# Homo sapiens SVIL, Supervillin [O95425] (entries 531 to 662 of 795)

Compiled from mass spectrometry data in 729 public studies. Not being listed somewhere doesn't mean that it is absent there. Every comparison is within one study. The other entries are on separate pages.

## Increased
human KOLF2.1J iPSCs differentiated into neurons in culture; day 7 of neuronal differentiation vs undifferentiated iPSCs: 4.8-fold (n=5)
human KOLF2.1J iPSCs differentiated into neurons in culture; day 10 of neuronal differentiation vs undifferentiated iPSCs: 2.5-fold (n=5)
human Ff-I01 iPSCs differentiated into hepatocyte-like cells in 2D culture; day 4 of differentiation vs day 0 iPSCs: 1.8-fold (n=2)
human Ff-I01 iPSCs differentiated into hepatocyte-like cells in 2D culture; day 7 of differentiation vs day 0 iPSCs: 1.4-fold (n=3)
human Ff-I01 iPSCs differentiated into hepatocyte-like cells in 2D culture; day 9 of differentiation vs day 0 iPSCs: 1.8-fold (n=3)
human Ff-I01 iPSCs differentiated into hepatocyte-like cells in 2D culture; day 11 of differentiation vs day 0 iPSCs: 2.7-fold (n=3); this study has 3 more such comparisons
immortalized human KM155C25 skeletal muscle satellite cells; differentiation day 3 (72 h) vs proliferating myoblasts (day -1): 2-fold (n=3)
immortalized human KM155C25 skeletal muscle satellite cells; differentiation day 4 (96 h) vs proliferating myoblasts (day -1): 3-fold (n=3)
liver tissue from patients with hepatocellular carcinoma; hepatocellular carcinoma tumor vs adjacent non-tumor tissue: 2.5-fold (n=124)
human LNCaP cells; compound T (48 h) vs DMSO: 2.7-fold (n=3)
human MCF-7 breast cancer cells; FGF4 (24 h) vs control: 1.5-fold (n=3)
human MCF7 breast cancer cells; long-term estrogen-deprived (LTED) vs parental, both serum-starved and unstimulated: 2.3-fold (n=3)
human MCF7 breast cancer cells; tamoxifen-resistant (TAMR) vs parental, both serum-starved and unstimulated: 2.5-fold (n=3)
human MCF7 breast cancer cells; long-term estrogen-deprived (LTED) cells in their own estrogen-free medium vs parental cells in normal medium: 2.1-fold (n=3)
human MCF7 breast cancer cells; tamoxifen-resistant (TAMR) cells with 4-hydroxytamoxifen vs parental cells in normal medium: 2.3-fold (n=3)
human MCF7 breast cancer cells; long-term estrogen deprivation vs parental regular medium: 2.2-fold (n=3)
human MDA-MB-231 breast cancer cells; palbociclib (7 days) vs DMSO, in serum-containing medium: 1.4-fold (n=2)
human MDA-MB-231 breast cancer cells vs human MCF-10A breast epithelial cells; MDA-MB-231 triple-negative breast cancer cells vs non-tumorigenic MCF-10A cells: 6.4-fold (n=9)
human MHH-ES-1 Ewing sarcoma cells with doxycycline-inducible EWSR1-FLI1 shRNA; doxycycline-induced EWSR1-FLI1 knockdown vs untreated: 2.3-fold (n=3)
human MO3.13 oligodendroglial cell line; PMA (96 h) vs untreated: 1.7-fold (n=3)
in vitro polarized macrophages derived from blood monocytes of healthy donors; M1 polarization (LPS + IFN-gamma) vs M2 polarization (IL-4 + IL-13): 23-fold (n=3)
primary human myotubes differentiated in culture from skeletal muscle myoblasts in serum-free medium; day 10 vs day 1 of differentiation, without IGF1: 1.7-fold (n=4)
primary human myotubes differentiated in culture from skeletal muscle myoblasts in serum-free medium; day 10 vs day 1 of differentiation, with IGF1: 1.9-fold (n=4)
chromatin-enriched fraction of human H9 naive pluripotent stem cells; DNMT3L knockout vs wild type: 4-fold (n=3)
formalin-fixed paraffin-embedded pancreas tissue from people; pancreatic ductal adenocarcinoma vs normal: 2.5-fold (n=9)
human PaTu-8902 pancreatic cancer cells; 500 nM brequinar (7 days) vs DMSO: 1.5-fold (n=3)
human PC-3 prostate cancer cells; long-term zinc treatment vs untreated: 2.8-fold (n=3)
human RD embryonal rhabdomyosarcoma cells; STAU1 knockdown vs control: 1.8-fold (n=3)
in vitro differentiated human SGBS adipocytes; rosiglitazone vs DMSO (4 days): 2-fold (n=4)
in vitro differentiated human SGBS adipocytes; 10 µM TBBPS vs DMSO (4 days): 1.5-fold (n=4)
in vitro differentiated human SGBS adipocytes; rosiglitazone vs DMSO (8 days): 2.1-fold (n=3)
human SH-SY5Y neuroblastoma cells; differentiated vs undifferentiated, wild type: 1.5-fold (n=3)
human SH-SY5Y neuroblastoma cells; heterozygous USP7 knockout vs wild type, undifferentiated: 1.6-fold (n=3)
human SH-SY5Y neuroblastoma cells; heterozygous USP7 knockout vs wild type, differentiated: 1.7-fold (n=3)
human SH-SY5Y neuroblastoma cells; FT671 vs DMSO, undifferentiated: 4-fold (n=3)
human SH-SY5Y neuroblastoma cells; retinoic acid then retinoic acid plus TPA in 10% FBS for 6 days vs undifferentiated: quantified only in high RA/TPA d6 (n=3)
human SK-HEP-1 hepatocellular carcinoma cells; 3D culture vs 2D culture: 1.6-fold (n=4)
human SKOV3-IP1 ovarian cancer cells; 500 nM decitabine vs untreated: 2.3-fold (n=3)
human pluripotent stem cells differentiating into cerebral organoids; 4 days vs 0 min of differentiation: 1.6-fold (n=4)
human pluripotent stem cells differentiating into cerebral organoids; 8 days vs 0 min of differentiation: 2.2-fold (n=4)
human SW620 colorectal adenocarcinoma cells vs human SW480 colorectal adenocarcinoma cells; SW620 vs SW480 cells: 1.9-fold (n=3)
human THP-1 cells; Semliki Forest virus infection vs mock: 2.2-fold (n=4)
human THP-1 monocytic cells; 40 nM bis-HTE-dd-cGAMP for 18 h vs untreated: 1.7-fold (n=4)
human U251 glioblastoma cells under continuous temozolomide treatment; temozolomide for 6 days vs untreated: 1.6-fold (n=5)
human U251 glioblastoma cells under continuous temozolomide treatment; temozolomide for 21 days vs untreated: 1.6-fold (n=5)
chromatin fraction of human U2OS cells; H2O2 (60 min) vs untreated: 1.6-fold (n=4)
urine of adults with obesity; two years after bariatric surgery vs before surgery: 3.9-fold (n=16)
human WI-38 fibroblast cells; aging vs control: 2.2-fold

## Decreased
human A375 melanoma cells; CR-1-31-B (10 nM, 36 h) vs DMSO: 1.8-fold (n=4)
BRAF-inhibitor-resistant human A375R melanoma cells selected with PLX4032 vs human A375 melanoma cells; BRAF-inhibitor-resistant A375R vs parental A375, both DMSO-treated: 1.6-fold (n=4)
adrenal gland tissue from children; adrenocortical tumour vs normal adrenal tissue: 2.8-fold (n=32)
10-week cortical organoids differentiated from human induced pluripotent stem cells vs human induced pluripotent stem cells (UCLiOO017-A-1 line); cortical organoids (IDMA medium) vs undifferentiated iPSCs: quantified only in iPSC (n=3)
mitochondria isolated from human HEK293 cells; GTPBP8 knockout vs wild type: 7-fold (n=3)
human induced pluripotent stem cells 201B7 vs human dermal fibroblasts HDF1388 in culture; iPSC 201B7 vs parental dermal fibroblasts: 3.3-fold (n=3)
infrarenal abdominal aorta tissue from human adults; aneurysm tissue without thrombus vs control aorta: 13-fold (n=5)
human K029A melanoma cells; pitavastatin plus GGPP vs pitavastatin alone, in BRAF-inhibitor resistant cells: 1.3-fold (n=3)
human LN-229 glioblastoma cells stably expressing shRNA; HOTAIRM1 shRNA knockdown vs non-target shRNA: 2.1-fold (n=4)
human LNCaP prostate cancer cells vs human RWPE-1 benign prostate epithelial cells; LNCaP prostate cancer cells vs benign RWPE-1 cells, both in MEM: quantified only in RWPE-1 MEM (n=3)
human MCF-7 breast cancer cells FACS-sorted from 3D spheroids; co-culture with neural progenitor cells vs spheroids alone: 1.3-fold (n=4)
human MDA-MB-231 breast cancer cells; actinomycin D (18 h) vs untreated: 1.7-fold (n=5)
human RPE1 cells arrested in G1 with palbociclib; palbociclib alone (enlarged) vs palbociclib plus Torin1 for 6 days: 2.1-fold (n=3)
human RPE1 cells arrested in G1 with palbociclib; enlarged cells vs contact-inhibited cells, both in palbociclib for 6 days: 2.3-fold (n=3)
human SEM B-cell acute lymphoblastic leukemia cells carrying an auxin-inducible degron on CTCF; CTCF degradation by IAA (24 h) vs untreated: 1.4-fold (n=3)
human SEM B-cell acute lymphoblastic leukemia cells carrying an auxin-inducible degron on CTCF; CTCF degradation by IAA (48 h) vs untreated: 1.6-fold (n=3)
in vitro differentiated human SGBS adipocytes; 10 µM TBBPA vs DMSO (8 days): 2.8-fold (n=4)
in vitro differentiated human SGBS adipocytes; 10 µM TCBPA vs DMSO (8 days): 1.9-fold (n=4)
full-thickness skin biopsies from leg wounds of healthy older adults; 7 days after wounding vs 1 day after wounding: 1.5-fold (n=14)
human U-2 OS osteosarcoma cells; CPSF6 knockdown vs non-silencing control, both at 37 °C: 1.8-fold (n=4)
human U-2 OS osteosarcoma cells; 32 °C vs 37 °C in non-silencing control cells: 2.4-fold (n=4)
human UM-Chor1 chordoma cells expressing Cas9; TBXT-inhibiting DARPin D4 vs control DARPin E3_5, both with non-targeting sgRNA: 2.2-fold (n=3)
human UM-Chor1 chordoma cells expressing Cas9; TBXT-inhibiting DARPin D4 vs control DARPin E3_5, both with IGFBP3 knockout: 2.1-fold (n=3)

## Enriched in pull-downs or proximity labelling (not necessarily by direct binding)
anti-HA pull-downs from human A549 cells expressing HA-tagged viral proteins; HA-SARS-CoV ORF9b pull-down vs control pull-down: 5.4-fold (n=4)
anti-FLAG pull-downs from human HCT116 cells; FLAG-BGRL pull-down vs empty vector: 2.1-fold (n=6)
anti-FLAG pull-downs from human HEK-293 cells; MAGOH-Δ37 pull-down vs anti-FLAG control: 2.5-fold (n=3)
human 293T cells expressing APEX2 alone or APEX2-tagged ER exit site components; APEX2-SEC13 vs APEX2 alone, in parental cells: quantified only in PAR SEC13 (n=4)
human 293T cells expressing APEX2 alone or APEX2-tagged ER exit site components; APEX2-SEC13 vs APEX2 alone, in TECPR2 mutant cells: quantified only in MUT SEC13 (n=4)
human 293T cells expressing APEX2 alone or APEX2-tagged ER exit site components; APEX2-SEC31A vs APEX2 alone, in TECPR2 mutant cells: quantified only in MUT SEC31A (n=4)
anti-FLAG pull-downs from human HEK293T cells; induced MC089-FLAG pull-down vs empty vector pull-down: 3.8-fold (n=4)
anti-FLAG pull-downs from human HKE3 cells; FLAG-BGRL pull-down vs empty vector: 3.6-fold (n=8)
GFP-Trap pull-downs from human hTERT-RPE1 cells stably expressing GFP-WDFY2 vs GFP-Trap pull-downs from human hTERT-RPE1 cells stably expressing GFP; GFP-WDFY2 pull-down vs GFP alone: quantified only in GFP-WDFY2 (n=3)
anti-AAK1 immunoprecipitates from human hTERT RPE1 cells; anti-AAK1 IP from wild-type vs AAK1 knockout cells: 6.5-fold (n=4)
Strep-Tactin pull-downs from human Jurkat T cells; ARHGAP45-OST pull-down vs untagged control pull-down, 5 min anti-CD3: quantified only in bait 5 min (n=2)
streptavidin pull-downs of biotinylated proteins from human MRC-5/hTERT lung fibroblasts expressing TurboID fusions; IFNAR2-TurboID vs Lyn11-GFP-TurboID, no IFN-α2: quantified only in IFNAR2 0 min (n=3)
streptavidin pull-downs of biotinylated proteins from human MRC-5/hTERT lung fibroblasts expressing TurboID fusions; IFNAR2-TurboID vs Lyn11-GFP-TurboID, both with IFN-α2 for 20 min: quantified only in IFNAR2 20 min (n=3)
streptavidin pull-downs of biotinylated proteins from human MRC-5/hTERT lung fibroblasts expressing TurboID fusions; IFNAR2-TurboID vs Lyn11-GFP-TurboID, both with IFN-α2 for 60 min: quantified only in IFNAR2 60 min (n=3)

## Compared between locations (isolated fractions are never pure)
Homo sapiens A549 cells; late vs early endosomes, infected without amphotericin B: 2.9-fold lower (n=3)
Homo sapiens cultured cells; nucleus vs cytoplasm in mock-infected cells: quantified only in mock nucleus (n=4)
Homo sapiens; cultured fibroblasts vs cultured keratinocytes: 6.2-fold lower (n=5)
laser-capture microdissected formalin-fixed lung tissue from humans; fibroblastic foci vs IPF alveoli: 16-fold higher (n=12)
Homo sapiens; foreskin fibroblasts vs H9 embryonic stem cells: 1.3-fold higher (n=3)
Homo sapiens; foreskin fibroblasts vs HS980 embryonic stem cells: 1.4-fold higher (n=3)
Homo sapiens foreskin fibroblasts; nuclear vs cytoplasmic fraction, mock-infected: 8.3-fold higher (n=3)
Homo sapiens; immortalized HCMEC/D3 cells vs primary HBMVEC: 1.8-fold lower (n=3)
Homo sapiens HEK293F cells; nuclear fraction vs cytoplasmic fraction: 4.5-fold higher (n=4)
human HEK293T cells expressing cleavable epitope-tagged REEP5; microsomes vs cell lysate: 3.8-fold higher (n=3)
Homo sapiens; hepatic stellate cells vs hepatocytes: 7.6-fold higher (n=3)
Homo sapiens; HepG2 cells vs PH5CH hepatocytes: 2.3-fold lower (n=3)
Homo sapiens; HLE cells vs PH5CH hepatocytes: 3.4-fold higher (n=3)
Homo sapiens; HUVECs vs iPSCs: 7.7-fold higher (n=3)
Homo sapiens iPSC-derived cortical neurons; neurites vs somata, wild-type ZNF804A: 2.5-fold higher (n=5)
Homo sapiens; KURAMOCHI vs OVSAHO cells: 5-fold higher (n=6)
Homo sapiens; KURAMOCHI vs NIHOVCAR3 cells: 6.7-fold higher (n=6)
Homo sapiens; KURAMOCHI vs CAOV3 cells: 2.8-fold higher (n=6)
Homo sapiens; liver sinusoidal endothelial cells vs hepatocytes: 6.9-fold higher (n=3)
Homo sapiens; low-density vs normal-density neutrophils, both after surgery: 2.9-fold lower (n=4)
human neural stem cells; nucleus vs whole cell input: 2-fold higher (n=4)
human neural stem cells; nucleus vs cytosol: 3.6-fold higher (n=4)
Homo sapiens; stroma vs tumor epithelium: 1.9-fold higher (n=15)
Homo sapiens; RKO cells vs iPSCs: 1.6-fold lower (n=3)
Homo sapiens; fibroblast-like synoviocytes vs mesenchymal stromal cells: 12-fold higher (n=5)

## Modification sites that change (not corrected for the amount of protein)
S1088 phosphorylation (O95425): human BT-474 cells; 10% serum (10 min) vs untreated: 4.1-fold lower (n=4)
S1120 phosphorylation (O95425): human BL-2 Burkitt lymphoma cells; 30 min anti-IgM stimulation vs unstimulated, both with DMSO solvent: 2.1-fold lower (n=2)
S1120 phosphorylation (O95425): human DLD-1 cells; 10% serum (10 min) vs untreated: 1.8-fold lower (n=4)
S1120 phosphorylation (O95425): human HaCaT cells; 10% serum (10 min) vs untreated: 2.2-fold lower (n=4)
S1120 phosphorylation (O95425): human MIA PaCa-2 pancreatic cancer cells; MRTX1257 (24 h) vs DMSO: 1.8-fold lower (n=4)
S1120 phosphorylation (O95425): human PANC-1 pancreatic carcinoma cells; vvDD-IL2 vaccinia virus infection vs mock: 1.4-fold lower (n=4)
S1120 phosphorylation (O95425): human pancreatic ductal adenocarcinoma cells; copanlisib plus subasumstat (24 h) vs vehicle control (24 h): 1.5-fold lower (n=3)
S1120 phosphorylation (O95425): human retinal pigment epithelial cells; USP7 inhibitor (2 h) vs untreated: 1.5-fold higher (n=3)
S1120 phosphorylation (O95425): human retinal pigment epithelial cells; USP7 inhibitor (4 h) vs untreated: 1.8-fold higher (n=2)
S1120 phosphorylation (O95425): human retinal pigment epithelial cells; okadaic acid vs untreated: 1.8-fold higher (n=3)
S1120 phosphorylation (O95425): human RPE1 epithelial cells; DYRK1B-SFB overexpression (doxycycline, 36 h) vs DYRK1B control line: 2.3-fold lower (n=2)
S1120 phosphorylation (O95425): human pluripotent stem cells differentiating into cerebral organoids; 8 days vs 0 min of differentiation: 1.3-fold higher (n=4)
S1120 phosphorylation (O95425): human U251 glioblastoma cells; 10 µM ALGERNON (72 h) vs untreated: 2.3-fold higher (n=4)
S1225 phosphorylation (O95425): human OVCAR5 ovarian cancer cells; cisplatin for 24 h vs untreated, V5-CT45 cells: 2-fold higher (n=4)
S1225 phosphorylation (O95425): human RPE-1 retinal pigment epithelial cells; DYRK1A(WT)-SFB overexpression vs parental: 1.3-fold higher (n=4)
S1225 phosphorylation (O95425): human RPE-1 retinal pigment epithelial cells; kinase-dead DYRK1A(K188R)-SFB vs wild-type DYRK1A-SFB overexpression: 1.4-fold lower (n=4)
S1314 phosphorylation (O95425): human BT-474 cells; 10% serum (10 min) vs untreated: 6.8-fold lower (n=4)
S1314 phosphorylation (O95425): human cardiac myocytes (HCM) in culture; 10% serum (10 min) vs untreated: 1.9-fold lower (n=4)
S1322 phosphorylation (O95425): human NCI-H358 lung cancer cells; MRTX1257 (24 h) vs DMSO: 1.8-fold lower (n=4)
S1322 phosphorylation (O95425): left ventricle myocardium of adult humans; advanced heart failure vs non-failing control: 2.1-fold higher (n=8)
S1322 phosphorylation (O95425): human MCF7 breast cancer cells; long-term estrogen-deprived (LTED) vs parental, both serum-starved and unstimulated: 4.6-fold higher (n=3)
S1322 phosphorylation (O95425): human retinal pigment epithelial cells; USP7 inhibitor (2 h) vs untreated: 1.7-fold higher (n=3)